== MTHFD1, C-1-tetrahydrofolate synthase, cytoplasmic, Sus scrofa ==

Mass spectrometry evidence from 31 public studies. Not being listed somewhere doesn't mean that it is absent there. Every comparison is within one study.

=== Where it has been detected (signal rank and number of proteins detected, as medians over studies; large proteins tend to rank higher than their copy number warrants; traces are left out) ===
- liver; #94 of 3700 (2 studies, 88 to 100)
- kidney; #130 of 3300 (1 study)
- pituitary gland; #250 of 6400 (1 study)
- anterior pituitary cells; #380 of 6400 (1 study)
- pancreatic ductal organoids; #430 of 8300 (1 study)
- endometrium; #440 of 5100 (1 study)
- granulosa cells; #380 of 3700 (2 studies, 290 to 460)
- IPEC-J2 cells; #280 of 2000 (1 study)
- peripheral blood mononuclear cells; #360 of 2800 (1 study)
- IPEC-J2 cells (Sus scrofa with Salmonella enterica); #320 of 2100 (1 study)
- pancreas; #590 of 6500 (2 studies, 500 to 680)
- proximal colon; #470 of 3500 (1 study)
- airway leukocytes; #390 of 2400 (1 study)
- cerebral cortex; #560 of 4600 (1 study)
- ileum; #500 of 3300 (1 study)
- duodenum; #530 of 3500 (1 study)
- oocytes; #370 of 1700 (1 study)
- breast; #440 of 2200 (1 study)
- caudate nucleus; #710 of 5100 (1 study)
- lung lower lobe; #630 of 3200 (1 study)
- lung upper lobe; #600 of 2900 (1 study)
- distal colon; #640 of 3200 (1 study)
- jejunum; #710 of 3500 (1 study)
- cecum; #770 of 3500 (1 study)
- lung; #850 of 4200 (2 studies, 490 to 1200)
- stomach pylorus; #720 of 3000 (1 study)
- jejunum (Sus scrofa domesticus with Porcine epidemic diarrhea virus); #490 of 1300 (1 study)
- jejunum; #520 of 1300 (1 study)
- artery; #900 of 2100 (1 study)
- right atrium; #1500 of 5200 (1 study)
- left atrium; #1600 of 5200 (1 study)
- small intestine submucosa; #790 of 1300 (1 study)
- vocal fold; #890 of 1600 (1 study)
- lung; #1700 of 4600 (1 study)
- right ventricle; #1800 of 5000 (1 study)
- longissimus dorsi muscle; #1900 of 5100 (1 study)
- left ventricle; #2000 of 5000 (1 study)
- skeletal muscle; #1800 of 3000 (1 study)
- stomach fundus; #1600 of 2400 (1 study)

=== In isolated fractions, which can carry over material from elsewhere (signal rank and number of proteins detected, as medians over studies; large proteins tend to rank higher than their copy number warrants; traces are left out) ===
- liver, microsomes; #110 of 1800 (1 study)
- liver, microsomes; #170 of 1600 (1 study)
- seminal plasma, extracellular vesicles; #220 of 1700 (3 studies, 180 to 450)
- liver, cytosol; #230 of 1300 (1 study)
- kidney, cytosol; #280 of 1600 (1 study)
- breast, decellularized extracellular matrix; #350 of 1300 (1 study)
- artery, decellularized extracellular matrix; #580 of 2400 (1 study)

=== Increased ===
- Duchenne muscular dystrophy model (DMD exon 52 deletion) vs wild type, in skeletal muscle (tibialis cranialis) of 3.5-month-old pigs: 1.7× (n=3)

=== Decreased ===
- 6 months vs 0 months old, large-body Lijiang pigs, in longissimus dorsi muscle of large-body Lijiang pigs: 1.8× (n=3)
- 6 months vs 0 months old, small-body Lijiang pigs, in longissimus dorsi muscle of small-body Lijiang pigs: 2.1× (n=3)